# Carnitine O-acetyltransferase (CRAT), Macaca mulatta [F7HQL4]

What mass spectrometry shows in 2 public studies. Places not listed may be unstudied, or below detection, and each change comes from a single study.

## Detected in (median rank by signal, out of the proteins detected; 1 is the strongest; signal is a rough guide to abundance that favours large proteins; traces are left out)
  entorhinal cortex; rank 720 of 1300 (1 study)
  primary visual cortex; rank 840 of 1200 (1 study)
  seminal plasma; rank 1000 of 1600 (1 study)